**Butyrophilin-like protein 10 (Btnl10), Mus musculus [Q9JK39]**

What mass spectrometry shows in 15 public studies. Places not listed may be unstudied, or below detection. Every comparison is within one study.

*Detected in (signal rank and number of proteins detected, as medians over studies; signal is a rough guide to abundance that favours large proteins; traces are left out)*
* urine | rank 370 of 1300 (2 studies, 230 to 500)
* ascites | rank 510 of 1500 (2 studies, 360 to 660)
* blood plasma | rank 600 of 1700 (2 studies, 520 to 680)
* reticulocytes | rank 1300 of 2700 (1 study)
* femur | rank 4100 of 6200 (1 study)
* testis | rank 5600 of 8400 (3 studies, 4100 to 5700)

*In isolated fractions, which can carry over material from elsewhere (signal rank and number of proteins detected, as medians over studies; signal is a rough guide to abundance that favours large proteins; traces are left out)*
* heart, mitochondria | rank 460 of 2000 (1 study)

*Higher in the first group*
* Slc6a6 (TauT) knockout vs wild type, in Lin-negative leukemia stem cells sorted from spleens of leukemic mice: 1.7-fold (n=5)

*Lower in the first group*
* adenine-induced chronic kidney disease vs control diet, both vehicle-treated, in tibial bone marrow of adult male C57BL/6JCrl mice: 1.9-fold (n=5)
* 4 weeks vs 1 week of age, in spleen of C57BL/6J mice: 2.8-fold (n=10)